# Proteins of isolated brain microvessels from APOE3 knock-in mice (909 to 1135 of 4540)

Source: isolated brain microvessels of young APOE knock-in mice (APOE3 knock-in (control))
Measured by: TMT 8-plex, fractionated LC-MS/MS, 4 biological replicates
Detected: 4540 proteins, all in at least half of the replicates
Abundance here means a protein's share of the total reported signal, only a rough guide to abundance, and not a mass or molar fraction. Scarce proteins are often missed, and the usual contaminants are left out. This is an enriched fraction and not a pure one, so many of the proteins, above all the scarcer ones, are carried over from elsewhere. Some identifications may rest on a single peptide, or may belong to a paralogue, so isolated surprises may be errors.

| gene name | accession | protein name | share (ppm) | usual location |
| --- | --- | --- | --- | --- |
| Rab5c | P35278 | Ras-related protein Rab-5C | 280 | cell membrane and early endosome membrane |
| Arpc2 | Q9CVB6 | Actin-related protein 2/3 complex subunit 2 | 280 | cytoplasm and cytoskeleton |
| Plscr1 | Q9JJ00 | Phospholipid scramblase 1 | 280 | cell membrane and nucleus |
| Fech | P22315 | Ferrochelatase, mitochondrial | 280 | mitochondrion |
| Atp6v0a1 | Q9Z1G4 | V-type proton ATPase 116 kDa subunit a 1 | 280 | cytoplasmic vesicle and clathrin-coated vesicle membrane |
| Lrba | E9Q3Y4 | Lipopolysaccharide-responsive and beige-like anchor protein | 280 |  |
| Csde1 | Q91W50 | Cold shock domain-containing protein E1 | 280 | cytoplasm and stress granule |
| Aldh9a1 | Q9JLJ2 | 4-trimethylaminobutyraldehyde dehydrogenase | 280 | cytoplasm and cytosol |
| Itsn2 | Q9Z0R6 | Intersectin-2 | 280 | cytoplasm |
| Nipbl | Q6KCD5 | Nipped-B-like protein | 280 | nucleus and chromosome |
| Atp5mk | Q78IK2 | ATP synthase F(0) complex subunit k, mitochondrial | 280 | mitochondrion |
| Itgav | A2AKI5 | Integrin alpha-V | 280 |  |
| Sntb2 | Q61235 | Beta-2-syntrophin | 280 | membrane and cytoplasmic vesicle |
| Atp2b4 | E9Q828 | Calcium-transporting ATPase | 280 |  |
| Apoa4 | P06728 | Apolipoprotein A-IV | 280 | secreted |
| Psmc1 | P62192 | 26S proteasome regulatory subunit 4 | 280 | cytoplasm and nucleus |
| H2bc18 | Q64525 | Histone H2B type 2-B | 280 | nucleus and chromosome |
| Vsnl1 | P62761 | Visinin-like protein 1 | 280 |  |
| Cttn | Q60598 | Src substrate cortactin | 280 | cytoplasm and cytoskeleton |
| Nherf1 | P70441 | Na(+)/H(+) exchange regulatory cofactor NHE-RF1 | 280 | cytoplasm and apical cell membrane |
| Vapa | Q9WV55 | Vesicle-associated membrane protein-associated protein A | 280 | endoplasmic reticulum and cell membrane |
| Pck2 | Q8BH04 | Phosphoenolpyruvate carboxykinase [GTP], mitochondrial | 280 | mitochondrion |
| Gna13 | P27601 | Guanine nucleotide-binding protein subunit alpha-13 | 280 | membrane and melanosome |
| Ankrd13a | Q80UP5 | Ankyrin repeat domain-containing protein 13A | 280 | cell membrane and late endosome |
| Sdf4 | Q61112 | 45 kDa calcium-binding protein | 280 | Golgi |
| Ace | P09470 | Angiotensin-converting enzyme | 280 | cell membrane and cytoplasm |
| Yars1 | Q91WQ3 | Tyrosine--tRNA ligase, cytoplasmic | 270 | cytoplasm and nucleus |
| Rps6ka3 | P18654 | Ribosomal protein S6 kinase alpha-3 | 270 | nucleus and cytoplasm |
| Fut8 | Q9WTS2 | Alpha-(1,6)-fucosyltransferase | 270 | Golgi |
| Ddx42 | Q810A7 | ATP-dependent RNA helicase DDX42 | 270 | cytoplasm and nucleus |
| Ddb1 | Q3U1J4 | DNA damage-binding protein 1 | 270 | cytoplasm and nucleus |
| Coch | Q62507 | Cochlin | 270 | secreted and extracellular space |
| Ivd | Q9JHI5 | Isovaleryl-CoA dehydrogenase, mitochondrial | 270 | mitochondrion |
| Nop58 | Q6DFW4 | Nucleolar protein 58 | 270 | nucleus and nucleolus |
| Golga3 | P55937 | Golgin subfamily A member 3 | 270 | cytoplasm and Golgi |
| Psmc5 | P62196 | 26S proteasome regulatory subunit 8 | 270 | cytoplasm and nucleus |
| Rnf213 | E9Q555 | E3 ubiquitin-protein ligase RNF213 | 270 | cytoplasm and cytosol |
| Spock2 | Q9ER58 | Testican-2 | 270 | secreted and extracellular space |
| Swap70 | Q6A028 | Switch-associated protein 70 | 270 | cytoplasm and cell membrane |
| Homer1 | Q9Z2Y3 | Homer protein homolog 1 | 270 | cytoplasm and postsynaptic density |
| Scamp1 | Q8K021 | Secretory carrier-associated membrane protein 1 | 270 | Golgi and recycling endosome membrane |
| Actl6a | Q9Z2N8 | Actin-like protein 6A | 270 | nucleus |
| Flot2 | Q60634 | Flotillin-2 | 270 | cell membrane and membrane |
| Strn | O55106 | Striatin | 270 | cytoplasm and membrane |
| Mad1l1 | Q9WTX8 | Mitotic spindle assembly checkpoint protein MAD1 | 270 | nucleus and chromosome |
| Pald1 | A0A0R4J007 | Paladin | 270 |  |
| Cad | B2RQC6 | Multifunctional protein CAD | 270 | cytoplasm and nucleus |
| Farp1 | F8VPU2 | FERM, ARHGEF and pleckstrin domain-containing protein 1 | 270 | cell membrane and synapse |
| Rps8 | P62242 | Small ribosomal subunit protein eS8 | 270 | cytoplasm and membrane |
| Map7d1 | A2AJI0 | MAP7 domain-containing protein 1 | 270 | cytoplasm and cytoskeleton |
| Erp29 | P57759 | Endoplasmic reticulum resident protein 29 | 270 | endoplasmic reticulum and melanosome |
| Use1 | E9Q496 | Vesicle transport protein USE1 | 270 |  |
| Aif1l | Q9EQX4 | Allograft inflammatory factor 1-like | 270 | cytoplasm and cytoskeleton |
| Flii | Q9JJ28 | Protein flightless-1 homolog | 270 | nucleus and cytoplasm |
| Mfap1b | C0HKD9 | Microfibrillar-associated protein 1B | 270 | nucleus |
| Jph2 | Q9ET78 | Junctophilin-2 | 270 | cell membrane and sarcoplasmic reticulum membrane |
| Skp1 | Q9WTX5 | S-phase kinase-associated protein 1 | 270 |  |
| Atp6v1c1 | Q9Z1G3 | V-type proton ATPase subunit C 1 | 270 | cytoplasmic vesicle and secretory vesicle |
| Col15a1 | O35206 | Collagen alpha-1(XV) chain | 270 | secreted and extracellular space |
| Suclg2 | Q9Z2I8 | Succinate--CoA ligase [GDP-forming] subunit beta, mitochondrial | 270 | mitochondrion |
| Ppp2cb | P62715 | Serine/threonine-protein phosphatase 2A catalytic subunit beta isoform | 270 | cytoplasm and nucleus |
| Ran | P62827 | GTP-binding nuclear protein Ran | 270 | nucleus and cytoplasm |
| G6pdx | Q00612 | Glucose-6-phosphate 1-dehydrogenase X | 270 | cytoplasm and cytosol |
| Faf2 | Q3TDN2 | FAS-associated factor 2 | 270 | cytoplasm and lipid droplet |
| Ppp3ca | P63328 | Protein phosphatase 3 catalytic subunit alpha | 270 | cytoplasm and cell membrane |
| Sdha | Q8K2B3 | Succinate dehydrogenase [ubiquinone] flavoprotein subunit, mitochondrial | 270 | mitochondrion |
| Col1a1 | P11087 | Collagen alpha-1(I) chain | 270 | secreted and extracellular space |
| Sipa1 | E9Q0Y4 | Signal-induced proliferation-associated protein 1 | 270 |  |
| Lyn | P25911 | Tyrosine-protein kinase Lyn | 270 | cell membrane and nucleus |
| Asah1 | Q9WV54 | Acid ceramidase | 270 | lysosome and secreted |
| Tmem43 | Q9DBS1 | Transmembrane protein 43 | 270 | endoplasmic reticulum and nucleus |
| Uchl1 | Q9R0P9 | Ubiquitin carboxyl-terminal hydrolase isozyme L1 | 270 | cytoplasm and endoplasmic reticulum |
| Purb | O35295 | Transcriptional regulator protein Pur-beta | 260 | nucleus |
| Palm | Q9Z0P4 | Paralemmin-1 | 260 | cell membrane and cell projection |
| Dhrs4 | Q99LB2 | Dehydrogenase/reductase SDR family member 4 | 260 | peroxisome |
| Rab3gap1 | Q80UJ7 | Rab3 GTPase-activating protein catalytic subunit | 260 | cytoplasm and endoplasmic reticulum |
| Rpl18 | P35980 | Large ribosomal subunit protein eL18 | 260 | cytoplasm and cytosol |
| Pfkl | P12382 | ATP-dependent 6-phosphofructokinase, liver type | 260 | cytoplasm |
| Snrnp40 | Q6PE01 | U5 small nuclear ribonucleoprotein 40 kDa protein | 260 | nucleus |
| Sart1 | Q9Z315 | U4/U6.U5 tri-snRNP-associated protein 1 | 260 | nucleus |
| Igtp | Q9DCE9 | Immunity-related GTPase family M protein 3 | 260 | endoplasmic reticulum and cytoplasmic vesicle membrane |
| Col18a1 | E9QPX1 | Collagen alpha-1(XVIII) chain | 260 |  |
| Arhgef7 | Q9ES28 | Rho guanine nucleotide exchange factor 7 | 260 | cell junction and focal adhesion |
| Tbc1d10b | Q8BHL3 | TBC1 domain family member 10B | 260 | cytoplasm |
| Ptgfrn | Q9WV91 | Prostaglandin F2 receptor negative regulator | 260 | endoplasmic reticulum and Golgi |
| Twf1 | Q91YR1 | Twinfilin-1 | 260 | cytoplasm and cytoskeleton |
| Atp5f1d | Q9D3D9 | ATP synthase F(1) complex subunit delta, mitochondrial | 260 | mitochondrion |
| Ank2 | Q8C8R3 | Ankyrin-2 | 260 | cytoplasm and cytoskeleton |
| Diaph1 | E9PV41 | Protein diaphanous homolog 1 | 260 |  |
| Hnrnpul1 | Q8VDM6 | Heterogeneous nuclear ribonucleoprotein U-like protein 1 | 260 | nucleus |
| Xirp2 | Q4U4S6 | Xin actin-binding repeat-containing protein 2 | 260 | cell junction |
| Pnn | O35691 | Pinin | 260 | nucleus and cell junction |
| Gnas | Q6R0H7 | Guanine nucleotide-binding protein G(s) subunit alpha isoforms XLas | 260 | cell membrane and apical cell membrane |
| Nedd4 | P46935 | E3 ubiquitin-protein ligase NEDD4 | 260 | cytoplasm and nucleus |
| Polr3f | Q921X6 | DNA-directed RNA polymerase III subunit RPC6 | 260 | nucleus |
| Rtcb | Q99LF4 | RNA-splicing ligase RtcB homolog | 260 | nucleus and cytoplasm |
| Dync1i2 | A2BFF8 | Cytoplasmic dynein 1 intermediate chain 2 | 260 |  |
| Tmx3 | Q8BXZ1 | Protein disulfide-isomerase TMX3 | 260 | endoplasmic reticulum |
| Chmp2a | Q9DB34 | Charged multivesicular body protein 2a | 260 | late endosome membrane and cytoplasm |
| N4bp3 | Q8C7U1 | NEDD4-binding protein 3 | 260 | cytoplasmic vesicle and cell projection |
| Txlna | Q6PAM1 | Alpha-taxilin | 260 |  |
| Gtf2b | P62915 | Transcription initiation factor IIB | 260 | nucleus and chromosome |
| Gucy1a2 | F8VQK3 | Guanylate cyclase 1, soluble, alpha 2 | 260 |  |
| Rp2 | Q9EPK2 | Protein XRP2 | 260 | cell membrane and cell projection |
| Csk | P41241 | Tyrosine-protein kinase CSK | 260 | cytoplasm and cell membrane |
| Bclaf1 | Q8K019 | Bcl-2-associated transcription factor 1 | 260 | cytoplasm and nucleus |
| Raly | Q64012 | RNA-binding protein Raly | 260 | nucleus |
| Rapgef3 | Q8VCC8 | Rap guanine nucleotide exchange factor 3 | 260 | cytoplasm and membrane |
| Dhx29 | Q6PGC1 | ATP-dependent RNA helicase DHX29 | 250 | cytoplasm |
| Tmtc3 | Q8BRH0 | Protein O-mannosyl-transferase TMTC3 | 250 | membrane and endoplasmic reticulum |
| Serpinb6a | F8WIV2 | Serine (or cysteine) peptidase inhibitor, clade B, member 6a | 250 |  |
| Atp11a | P98197 | Phospholipid-transporting ATPase IH | 250 | cell membrane and early endosome |
| Arcn1 | Q5XJY5 | Coatomer subunit delta | 250 | cytoplasm and Golgi |
| Ptbp1 | P17225 | Polypyrimidine tract-binding protein 1 | 250 | nucleus |
| Eps8 | Q08509 | Epidermal growth factor receptor kinase substrate 8 | 250 | cytoplasm and cell cortex |
| Gapvd1 | Q6PAR5 | GTPase-activating protein and VPS9 domain-containing protein 1 | 250 | membrane and endosome |
| Acsl1 | P41216 | Long-chain-fatty-acid--CoA ligase 1 | 250 | mitochondrion and peroxisome |
| Trip10 | Q8CJ53 | Cdc42-interacting protein 4 | 250 | cytoplasm and cytoskeleton |
| Cul3 | Q9JLV5 | Cullin-3 | 250 | nucleus and Golgi |
| Ncoa5 | Q91W39 | Nuclear receptor coactivator 5 | 250 | nucleus |
| Mug1 | P28665 | Murinoglobulin-1 | 250 | secreted |
| Tecpr1 | Q80VP0 | Tectonin beta-propeller repeat-containing protein 1 | 250 | cytoplasmic vesicle and autophagosome membrane |
| Pdlim7 | Q3TJD7 | PDZ and LIM domain protein 7 | 250 | cytoplasm and cytoskeleton |
| Farsb | Q9WUA2 | Phenylalanine--tRNA ligase beta subunit | 250 | cytoplasm |
| Eci1 | P42125 | Enoyl-CoA delta isomerase 1, mitochondrial | 250 | mitochondrion |
| Pltp | P55065 | Phospholipid transfer protein | 250 | secreted and nucleus |
| Dnaja1 | P63037 | DnaJ homolog subfamily A member 1 | 250 | membrane and cytoplasm |
| Lamc3 | Q9R0B6 | Laminin subunit gamma-3 | 250 | secreted and extracellular space |
| Nup205 | A0A0J9YUD5 | Nucleoporin 205 | 250 |  |
| Ccdc47 | Q9D024 | PAT complex subunit CCDC47 | 250 | endoplasmic reticulum and rough endoplasmic reticulum membrane |
| Jak1 | B1ASP2 | Tyrosine-protein kinase | 250 |  |
| Lsr | Q99KG5 | Lipolysis-stimulated lipoprotein receptor | 250 | cell membrane and cell junction |
| Pkp4 | Q68FH0 | Plakophilin-4 | 250 | cell junction and desmosome |
| Epn1 | Q80VP1 | Epsin-1 | 250 | cytoplasm and cell membrane |
| Cycs | P62897 | Cytochrome c, somatic | 250 | mitochondrion |
| Mfge8 | P21956 | Lactadherin | 250 | membrane and secreted |
| Psmc6 | P62334 | 26S proteasome regulatory subunit 10B | 250 | cytoplasm and nucleus |
| Trappc3 | O55013 | Trafficking protein particle complex subunit 3 | 250 | Golgi and endoplasmic reticulum |
| Sgpl1 | Q8R0X7 | Sphingosine-1-phosphate lyase 1 | 250 | endoplasmic reticulum |
| Snx3 | Q78ZM0 | Sorting nexin 3, isoform CRA_b | 250 |  |
| Rbbp6 | P97868 | E3 ubiquitin-protein ligase RBBP6 | 250 | nucleus and nucleolus |
| Stt3a | P46978 | Dolichyl-diphosphooligosaccharide--protein glycosyltransferase subunit STT3A | 250 | endoplasmic reticulum |
| Emc1 | Q8C7X2 | ER membrane protein complex subunit 1 | 250 | endoplasmic reticulum |
| Ralgapb | E9Q0J2 | Ral GTPase-activating protein subunit beta | 250 |  |
| Smchd1 | Q6P5D8 | Structural maintenance of chromosomes flexible hinge domain-containing protein 1 | 250 | chromosome |
| Alg2 | Q9DBE8 | Alpha-1,3/1,6-mannosyltransferase ALG2 | 250 | endoplasmic reticulum |
| Gulp1 | Q8K2A1 | PTB domain-containing engulfment adapter protein 1 | 250 | cytoplasm |
| Nfkb1 | P25799 | Nuclear factor NF-kappa-B p105 subunit | 250 | cytoplasm and nucleus |
| Aimp1 | P31230 | Aminoacyl tRNA synthase complex-interacting multifunctional protein 1 | 250 | nucleus and cytoplasm |
| Tfg | Q9Z1A1 | TFG protein | 250 |  |
| Elmo1 | Q8BPU7 | Engulfment and cell motility protein 1 | 250 | cytoplasm and cell membrane |
| Tinagl1 | Q99JR5 | Tubulointerstitial nephritis antigen-like | 250 | secreted |
| Mdh1 | P14152 | Malate dehydrogenase, cytoplasmic | 250 | cytoplasm and cytosol |
| Efr3a | Q8BG67 | Protein EFR3 homolog A | 250 | cell membrane and cytoplasm |
| Aplp2 | Q06335 | Amyloid beta precursor like protein 2 | 240 | cell membrane and nucleus |
| Ddx18 | Q8K363 | ATP-dependent RNA helicase DDX18 | 240 | nucleus and nucleolus |
| Col23a1 | Q8K4G2 | Collagen alpha-1(XXIII) chain | 240 | cell membrane |
| Asph | Q8BSY0 | Aspartyl/asparaginyl beta-hydroxylase | 240 | endoplasmic reticulum and sarcoplasmic reticulum membrane |
| Sfxn3 | Q91V61 | Sideroflexin-3 | 240 | mitochondrion |
| Psmd8 | Q9CX56 | 26S proteasome non-ATPase regulatory subunit 8 | 240 |  |
| Fgd5 | E9QKY4 | FYVE, RhoGEF and PH domain-containing protein 5 | 240 |  |
| Sh3gl2 | Q62420 | Endophilin-A1 | 240 | cytoplasm and membrane |
| Camk2d | Q6PHZ2 | Calcium/calmodulin-dependent protein kinase type II subunit delta | 240 | cell membrane and sarcolemma |
| Pnp | Q543K9 | Purine nucleoside phosphorylase | 240 |  |
| Scfd1 | Q8BRF7 | Sec1 family domain-containing protein 1 | 240 | cytoplasm and endoplasmic reticulum |
| Dnajc2 | P54103 | DnaJ homolog subfamily C member 2 | 240 | nucleus and cytoplasm |
| Eif3c | Q8R1B4 | Eukaryotic translation initiation factor 3 subunit C | 240 | cytoplasm |
| Eprs1 | Q8CGC7 | Bifunctional glutamate/proline--tRNA ligase | 240 | cytoplasm and cytosol |
| Champ1 | Q8K327 | Chromosome alignment-maintaining phosphoprotein 1 | 240 | nucleus and chromosome |
| Srpra | Q9DBG7 | Signal recognition particle receptor subunit alpha | 240 | endoplasmic reticulum |
| Hspa1a | Q61696 | Heat shock 70 kDa protein 1A | 240 | cytoplasm and nucleus |
| Bcl2l13 | P59017 | Bcl-2-like protein 13 | 240 | mitochondrion |
| Rps15a | P62245 | Small ribosomal subunit protein uS8 | 240 | cytoplasm and nucleus |
| Hepacam | Q640R3 | Hepatic and glial cell adhesion molecule | 240 | cytoplasm and cell membrane |
| Crat | H7BX88 | Carnitine O-acetyltransferase | 240 |  |
| Pds5a | Q6A026 | Sister chromatid cohesion protein PDS5 homolog A | 240 | nucleus |
| Acot13 | Q9CQR4 | Acyl-coenzyme A thioesterase 13 | 240 | cytoplasm and cytosol |
| Pls3 | Q99K51 | Plastin-3 | 240 | cytoplasm |
| Nefh | P19246 | Neurofilament heavy polypeptide | 240 | cytoplasm and cytoskeleton |
| Vps33a | Q9D2N9 | Vacuolar protein sorting-associated protein 33A | 240 | cytoplasmic vesicle and late endosome membrane |
| Wdr37 | Q8CBE3 | WD repeat-containing protein 37 | 240 | cytoplasm and nucleus |
| Rpl36 | P47964 | Large ribosomal subunit protein eL36 | 240 | cytoplasm and cytosol |
| Cul2 | Q9D4H8 | Cullin-2 | 240 | nucleus |
| Serpina1d | Q00897 | Alpha-1-antitrypsin 1-4 | 240 | secreted |
| Dync1li1 | Q8R1Q8 | Cytoplasmic dynein 1 light intermediate chain 1 | 240 | cytoplasm and chromosome |
| Xab2 | Q9DCD2 | Pre-mRNA-splicing factor SYF1 | 240 | nucleus |
| Abca1 | P41233 | Phospholipid-transporting ATPase ABCA1 | 240 | cell membrane and endosome |
| Washc5 | Q8C2E7 | WASH complex subunit 5 | 240 | cytoplasm and cytosol |
| Pafah1b1 | P63005 | Platelet-activating factor acetylhydrolase IB subunit beta | 240 | cytoplasm and cytoskeleton |
| Arf3 | P61205 | ADP-ribosylation factor 3 | 240 | Golgi and cytoplasm |
| Edc4 | Q3UJB9 | Enhancer of mRNA-decapping protein 4 | 240 | cytoplasm and p-body |
| Ehd1 | Q9WVK4 | EH domain-containing protein 1 | 240 | recycling endosome membrane and early endosome membrane |
| Itgb5 | Q6PE70 | Integrin beta | 240 |  |
| Rpl31 | P62900 | Large ribosomal subunit protein eL31 | 240 | cytoplasm |
| Usp9x | P70398 | Ubiquitin carboxyl-terminal hydrolase 9X | 240 | cytoplasm and cytosol |
| Jam3 | Q9D8B7 | Junctional adhesion molecule C | 240 | cell membrane and cell junction |
| Srsf6 | Q3TWW8 | Serine/arginine-rich splicing factor 6 | 240 | nucleus |
| Fkbp3 | Q62446 | Peptidyl-prolyl cis-trans isomerase FKBP3 | 240 | nucleus |
| Hibch | Q8QZS1 | 3-hydroxyisobutyryl-CoA hydrolase, mitochondrial | 240 | mitochondrion |
| Taok1 | Q5F2E8 | Serine/threonine-protein kinase TAO1 | 230 | cytoplasm |
| Sparcl1 | P70663 | SPARC-like protein 1 | 230 | secreted and extracellular space |
| Mesd | Q9ERE7 | LRP chaperone MESD | 230 | endoplasmic reticulum |
| Vdac3 | J3QMG3 | Voltage-dependent anion-selective channel protein 3 | 230 |  |
| Prxl2a | Q9CYH2 | Peroxiredoxin-like 2A | 230 | cytoplasm and secreted |
| Thoc2 | B1AZI6 | THO complex subunit 2 | 230 | nucleus and cytoplasm |
| Srrm1 | Q52KI8 | Serine/arginine repetitive matrix protein 1 | 230 | nucleus |
| Mbp | P04370 | Myelin basic protein | 230 | myelin membrane and cytoplasm |
| Hmox2 | O70252 | Heme oxygenase 2 | 230 | microsome membrane and endoplasmic reticulum |
| Eif3h | Q91WK2 | Eukaryotic translation initiation factor 3 subunit H | 230 | cytoplasm |
| Got1 | P05201 | Aspartate aminotransferase, cytoplasmic | 230 | cytoplasm |
| Acadsb | Q9DBL1 | Short/branched chain specific acyl-CoA dehydrogenase, mitochondrial | 230 | mitochondrion |
| Mtus1 | Q5HZI1 | Microtubule-associated tumor suppressor 1 homolog | 230 | mitochondrion and Golgi |
| Nod1 | Q8BHB0 | Nucleotide-binding oligomerization domain-containing protein 1 | 230 | cell membrane and apical cell membrane |
| Epn2 | Q8CHU3 | Epsin-2 | 230 | cytoplasm |
| Ndufv3 | Q3U422 | NADH dehydrogenase [ubiquinone] flavoprotein 3, mitochondrial | 230 |  |
| Prkcsh | O08795 | Glucosidase 2 subunit beta | 230 | endoplasmic reticulum |
| Atl2 | Q6PA06 | Atlastin-2 | 230 | endoplasmic reticulum |
| Snw1 | Q9CSN1 | SNW domain-containing protein 1 | 230 | nucleus |
| Ruvbl2 | Q9WTM5 | RuvB-like 2 | 230 | nucleus and nucleoplasm |
| Supt5h | O55201 | Transcription elongation factor SPT5 | 230 | nucleus |
| Gls | D3Z7P3 | Glutaminase kidney isoform, mitochondrial | 230 | mitochondrion and cytoplasm |
| Vwa5a | Q99KC8 | von Willebrand factor A domain-containing protein 5A | 230 |  |
| Tsg101 | Q61187 | Tumor susceptibility gene 101 protein | 230 | cytoplasm and early endosome membrane |
| Tap2 | P36371 | Antigen peptide transporter 2 | 230 | endoplasmic reticulum |
| Cisd1 | Q91WS0 | CDGSH iron-sulfur domain-containing protein 1 | 230 | mitochondrion |
| Ddx39b | Q9Z1N5 | Spliceosome RNA helicase Ddx39b | 230 | nucleus and cytoplasm |
| Bcap29 | Q61334 | B-cell receptor-associated protein 29 | 230 | endoplasmic reticulum |